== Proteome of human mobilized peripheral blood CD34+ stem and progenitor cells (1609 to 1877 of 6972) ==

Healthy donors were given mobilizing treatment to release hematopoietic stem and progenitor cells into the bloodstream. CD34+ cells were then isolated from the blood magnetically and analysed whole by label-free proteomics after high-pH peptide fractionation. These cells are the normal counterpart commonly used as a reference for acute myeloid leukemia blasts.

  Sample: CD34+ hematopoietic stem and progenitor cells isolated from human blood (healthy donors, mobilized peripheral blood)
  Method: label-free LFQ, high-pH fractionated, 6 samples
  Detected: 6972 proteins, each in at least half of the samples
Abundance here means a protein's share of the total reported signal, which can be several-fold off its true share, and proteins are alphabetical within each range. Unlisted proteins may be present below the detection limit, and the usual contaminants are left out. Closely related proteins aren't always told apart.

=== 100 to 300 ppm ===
Acetyl-coenzyme A synthetase 2-like, mitochondrial (ACSS1); Aminomethyltransferase, mitochondrial (AMT); Ankyrin repeat and KH domain-containing protein 1 (ANKHD1); AP-3 complex subunit mu-1 (AP3M1); 3'(2'),5'-bisphosphate nucleotidase 1 (BPNT1); CCAAT/enhancer-binding protein zeta (CEBPZ); Calcium homeostasis endoplasmic reticulum protein (CHERP); CDGSH iron-sulfur domain-containing protein 1 (CISD1); Clathrin light chain A (CLTA); Clathrin light chain B (CLTB); Cleavage and polyadenylation specificity factor subunit 3 (CPSF3); Cullin-5 (CUL5); Cytoplasmic FMR1-interacting protein 1 (CYFIP1); Exosome complex exonuclease RRP44 (DIS3); Eukaryotic translation initiation factor 3 subunit K (EIF3K); E1A-binding protein p400 (EP400); Endoplasmic reticulum metallopeptidase 1 (ERMP1); ERO1-like protein alpha (ERO1A); GTPase-activating protein and VPS9 domain-containing protein 1 (GAPVD1); Gamma-glutamyl hydrolase (GGH); Beta-galactosidase (GLB1); BTB/POZ domain-containing protein KCTD12 (KCTD12); Nucleosome assembly protein 1-like 1 (NAP1L1); Nuclear cap-binding protein subunit 1 (NCBP1).
Nuclear receptor coactivator 5 (NCOA5); NADH dehydrogenase [ubiquinone] 1 alpha subcomplex subunit 7 (NDUFA7); Ubiquitin-like protein NEDD8 (NEDD8); Oxysterol-binding protein 1 (OSBP); Osteoclast-stimulating factor 1 (OSTF1); Peptidylprolyl isomerase domain and WD repeat-containing protein 1 (PPWD1); Parathymosin (PTMS); Telomere-associated protein RIF1 (RIF1); Sterile alpha motif domain-containing protein 9 (SAMD9); Superkiller complex protein 3 (SKIC3); U2 small nuclear ribonucleoprotein B'' (SNRPB2); Sorting nexin-12 (SNX12); Signal recognition particle receptor subunit beta (SRPRB); Ubiquitin carboxyl-terminal hydrolase 24 (USP24); WD repeat-containing protein 18 (WDR18).

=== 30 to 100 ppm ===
BRISC complex subunit Abraxas 2 (ABRAXAS2); Short-chain specific acyl-CoA dehydrogenase, mitochondrial (ACADS); Acyl-coenzyme A thioesterase 13 (ACOT13); Acyl-coenzyme A thioesterase 9, mitochondrial (ACOT9); Malonate--CoA ligase ACSF3, mitochondrial (ACSF3); Aminoacylase-1 (ACY1); Arf-GAP domain and FG repeat-containing protein 1 (AGFG1); Protein argonaute-1 (AGO1); AMP deaminase 3 (AMPD3); Rabankyrin-5 (ANKFY1); AP-1 complex subunit gamma-1 (AP1G1); AP-2 complex subunit alpha-2 (AP2A2); Apolipoprotein B receptor (APOBR).
ADP-ribosylation factor 1 (ARF1/ARF3); ADP-ribosylation factor GTPase-activating protein 2 (ARFGAP2); Brefeldin A-inhibited guanine nucleotide-exchange protein 1 (ARFGEF1); Beta-arrestin-2 (ARRB2); Endoplasmic reticulum transmembrane helix translocase (ATP13A1); ATP synthase F(1) complex subunit epsilon, mitochondrial (ATP5F1E/ATP5F1EP2); ATP synthase F(0) complex subunit e, mitochondrial (ATP5ME); V-type proton ATPase subunit C 1 (ATP6V1C1); Apoptosis regulator BAX (BAX); Protein PTHB1 (BBS9); BH3-interacting domain death agonist (BID); Dual E2 ubiquitin-conjugating enzyme/E3 ubiquitin-protein ligase BIRC6 (BIRC6); Ribosome biogenesis protein BMS1 homolog (BMS1).
Bromodomain-containing protein 3 (BRD3); Ribosome biogenesis protein BRX1 homolog (BRIX1); BRO1 domain-containing protein BROX (BROX); Calumenin (CALU); Caspase-3 (CASP3); Caspase-6 (CASP6); Carbonyl reductase [NADPH] 3 (CBR3); Coiled-coil domain-containing protein 124 (CCDC124); Coiled-coil domain-containing protein 6 (CCDC6); Parafibromin (CDC73); Cyclin-dependent kinase 11B (CDK11B); CDK5 regulatory subunit-associated protein 3 (CDK5RAP3); Centromere protein C (CENPC).
Centrosomal protein of 170 kDa (CEP170); Chromatin target of PRMT1 protein (CHTOP); Anamorsin (CIAPIN1); Chloride intracellular channel protein 2 (CLIC2); UMP-CMP kinase (CMPK1); CCR4-NOT transcription complex subunit 3 (CNOT3); Procollagen galactosyltransferase 1 (COLGALT1); COP9 signalosome complex subunit 6 (COPS6); Cytochrome c oxidase subunit 6A1, mitochondrial (COX6A1); Crk-like protein (CRKL); Cytokine receptor-like factor 3 (CRLF3); Cystatin-B (CSTB); C-terminal-binding protein 2 (CTBP2).
RNA polymerase-associated protein CTR9 homolog (CTR9); Cullin-2 (CUL2); Spliceosome-associated protein CWC15 homolog (CWC15); CWF19-like protein 1 (CWF19L1); NADH-cytochrome b5 reductase 1 (CYB5R1); CXXC motif containing zinc binding protein (CZIB); Drebrin (DBN1); Deoxycytidylate deaminase (DCTD); Probable ATP-dependent RNA helicase DDX27 (DDX27); Deoxyribose-phosphate aldolase (DERA); Diacylglycerol kinase zeta (DGKZ); Pre-mRNA-splicing factor ATP-dependent RNA helicase PRP16 (DHX38); Dihydropyrimidinase-related protein 3 (DPYSL3).
Probable rRNA-processing protein EBP2 (EBNA1BP2); Elongation factor-like GTPase 1 (EFL1); Histone-lysine N-methyltransferase EHMT1 (EHMT1); Translation initiation factor eIF2B subunit alpha (EIF2B1); Translation initiation factor eIF2B subunit gamma (EIF2B3); Eukaryotic translation initiation factor 3 subunit M (EIF3M); Elongin-B (ELOB); Echinoderm microtubule-associated protein-like 4 (EML4); Histone acetyltransferase p300 (EP300); Electron transfer flavoprotein-ubiquinone oxidoreductase, mitochondrial (ETFDH); Exocyst complex component 4 (EXOC4); Exocyst complex component 7 (EXOC7); Exosome complex component MTR3 (EXOSC6).
Oxaloacetate tautomerase FAHD2A, mitochondrial (FAHD2A); Peptidyl-prolyl cis-trans isomerase FKBP8 (FKBP8); pre-rRNA 2'-O-ribose RNA methyltransferase FTSJ3 (FTSJ3); Glutaryl-CoA dehydrogenase, mitochondrial (GCDH); Rab GDP dissociation inhibitor alpha (GDI1); GTPase IMAP family member 1 (GIMAP1); Golgi apparatus protein 1 (GLG1); Golgi-associated plant pathogenesis-related protein 1 (GLIPR2); Guanine nucleotide-binding protein-like 1 (GNL1); Growth factor receptor-bound protein 2 (GRB2); General transcription factor IIF subunit 1 (GTF2F1); General transcription factor IIF subunit 2 (GTF2F2); General transcription factor 3C polypeptide 1 (GTF3C1).
Histone acetyltransferase type B catalytic subunit (HAT1); Heme-binding protein 1 (HEBP1); Hepatocyte growth factor-regulated tyrosine kinase substrate (HGS); Hexokinase-3 (HK3); High mobility group nucleosome-binding domain-containing protein 4 (HMGN4); Heterogeneous nuclear ribonucleoprotein L-like (HNRNPLL); Protein Hook homolog 3 (HOOK3); Huntingtin (HTT); Insulin-degrading enzyme (IDE); Inosine-5'-monophosphate dehydrogenase 1 (IMPDH1); Integrator complex subunit 3 (INTS3); Interferon regulatory factor 2-binding protein 1 (IRF2BP1); Pre-mRNA-splicing factor ISY1 homolog (ISY1).
Integrin beta-1 (ITGB1); Intersectin-2 (ITSN2); Histone-lysine N-methyltransferase 2A (KMT2A); Importin subunit alpha-4 (KPNA3); Glutathione S-transferase LANCL1 (LANCL1); Galectin-9 (LGALS9); Leucine zipper protein 1 (LUZP1); Microtubule-associated protein 1A (MAP1A); Dual specificity mitogen-activated protein kinase kinase 2 (MAP2K2); MAP7 domain-containing protein 1 (MAP7D1); Myc-associated zinc finger protein (MAZ); Membrane-bound acylglycerophosphatidylinositol O-acyltransferase MBOAT7 (MBOAT7); Mini-chromosome maintenance complex-binding protein (MCMBP).
Methylated-DNA--protein-cysteine methyltransferase (MGMT); DNA-3-methyladenine glycosylase (MPG); U3 small nucleolar ribonucleoprotein protein MPP10 (MPHOSPH10); 3-mercaptopyruvate sulfurtransferase (MPST); Large ribosomal subunit protein uL1m (MRPL1); Small ribosomal subunit protein mS26 (MRPS26); Mitochondrial carrier homolog 2 (MTCH2); Monofunctional C1-tetrahydrofolate synthase, mitochondrial (MTHFD1L); NAD kinase 2, mitochondrial (NADK2); Neurobeachin-like protein 2 (NBEAL2); NADH dehydrogenase [ubiquinone] 1 alpha subcomplex subunit 6 (NDUFA6); NADH dehydrogenase [ubiquinone] iron-sulfur protein 6, mitochondrial (NDUFS6); NADH dehydrogenase [ubiquinone] flavoprotein 2, mitochondrial (NDUFV2).
Nucleolar complex protein 3 homolog (NOC3L); Nucleolar protein 8 (NOL8); Cytosolic purine 5'-nucleotidase (NT5C2); FMR1-interacting protein NUFIP2 (NUFIP2); 2'-5'-oligoadenylate synthase 3 (OAS3); Poly(A) polymerase alpha (PAPOLA); Protein mono-ADP-ribosyltransferase PARP10 (PARP10); Propionyl-CoA carboxylase alpha chain, mitochondrial (PCCA); Phosphoenolpyruvate carboxykinase [GTP], mitochondrial (PCK2); Pericentrin (PCNT); Programmed cell death protein 6 (PDCD6); Pyruvate dehydrogenase protein X component, mitochondrial (PDHX); Pescadillo homolog (PES1).
Prefoldin subunit 1 (PFDN1); Serine/threonine-protein phosphatase PGAM5, mitochondrial (PGAM5); PH-interacting protein (PHIP); Phosphoinositide 3-kinase adapter protein 1 (PIK3AP1); Phosphatidylinositol 3-kinase regulatory subunit alpha (PIK3R1); Phosphatidylinositol transfer protein alpha isoform (PITPNA); DNA polymerase beta (POLB); Inositol hexakisphosphate and diphosphoinositol-pentakisphosphate kinase 2 (PPIP5K2); Serine/threonine-protein phosphatase 2A 55 kDa regulatory subunit B alpha isoform (PPP2R2A); PML-RARA-regulated adapter molecule 1 (PRAM1); Phosphatidylinositol 3,4,5-trisphosphate-dependent Rac exchanger 1 protein (PREX1); Phosphoribosyl pyrophosphate synthase-associated protein 1 (PRPSAP1); Tyrosine-protein phosphatase non-receptor type 7 (PTPN7).
Transcriptional activator protein Pur-alpha (PURA); Paxillin (PXN); Rab3 GTPase-activating protein catalytic subunit (RAB3GAP1); UV excision repair protein RAD23 homolog A (RAD23A); RalBP1-associated Eps domain-containing protein 1 (REPS1); Raftlin (RFTN1); Ribose-5-phosphate isomerase (RPIA); Small ribosomal subunit protein eS4, Y isoform 1 (RPS4Y1); Ribonucleoside-diphosphate reductase large subunit (RRM1); U3 small nucleolar RNA-interacting protein 2 (RRP9); SAM and SH3 domain-containing protein 3 (SASH3); Protein SCAF11 (SCAF11); Sec1 family domain-containing protein 1 (SCFD1).
Protein SEC13 homolog (SEC13); SEC23-interacting protein (SEC23IP); Selenoprotein H (SELENOH); Serpin H1 (SERPINH1); Sideroflexin-3 (SFXN3); Superkiller complex protein 8 (SKIC8); Spermine synthase (SMS); Synaptosomal-associated protein 23 (SNAP23); Alpha-synuclein (SNCA); Small nuclear ribonucleoprotein E (SNRPE); Sorting nexin-27 (SNX27); Nuclear body protein SP140-like protein (SP140L); Spartin (SPART).
Cytospin-B (SPECC1); Serine palmitoyltransferase 1 (SPTLC1); Helicase SRCAP (SRCAP); Spermidine synthase (SRM); Signal recognition particle 19 kDa protein (SRP19); Serine/arginine repetitive matrix protein 1 (SRRM1); Serine/arginine-rich splicing factor 5 (SRSF5); STAM-binding protein (STAMBP); Signal transducer and activator of transcription 6 (STAT6); Spermatid perinuclear RNA-binding protein (STRBP); Small ubiquitin-related modifier 1 (SUMO1); TBC1 domain family member 15 (TBC1D15); Transducin beta-like protein 2 (TBL2).
Transducin beta-like protein 3 (TBL3); Telomeric repeat-binding factor 2-interacting protein 1 (TERF2IP); THO complex subunit 1 (THOC1); THO complex subunit 3 (THOC3); Tumor necrosis factor alpha-induced protein 8 (TNFAIP8); E3 ubiquitin-protein ligase TRIM33 (TRIM33); E3 ubiquitin-protein ligase TRIP12 (TRIP12); CCA tRNA nucleotidyltransferase 1, mitochondrial (TRNT1); Tetratricopeptide repeat protein 1 (TTC1); Titin (TTN); Tubulin alpha-4A chain (TUBA4A); Tubulin gamma-1 chain (TUBG1); Thioredoxin domain-containing protein 12 (TXNDC12).
Thioredoxin domain-containing protein 17 (TXNDC17); NEDD8-conjugating enzyme Ubc12 (UBE2M); Ubiquitin-like domain-containing CTD phosphatase 1 (UBLCP1); Ubiquilin-4 (UBQLN4); E3 ubiquitin-protein ligase UBR5 (UBR5); UBX domain-containing protein 7 (UBXN7); Ubiquitin-fold modifier-conjugating enzyme 1 (UFC1); Regulator of nonsense transcripts 2 (UPF2); Cytochrome b-c1 complex subunit 8 (UQCRQ); U3 small nucleolar RNA-associated protein 14 homolog A (UTP14A); Protein VAC14 homolog (VAC14); Vascular endothelial zinc finger 1 (VEZF1); Vacuolar protein sorting-associated protein 11 homolog (VPS11).
Vacuolar protein sorting-associated protein VTA1 homolog (VTA1); Wings apart-like protein homolog (WAPL); WD repeat-containing protein 36 (WDR36); WD repeat-containing protein 43 (WDR43); Protein Wiz (WIZ); Serine/threonine-protein kinase WNK1 (WNK1); YTH domain-containing family protein 2 (YTHDF2); Zinc finger MYM-type protein 3 (ZMYM3); DBIRD complex subunit ZNF326 (ZNF326).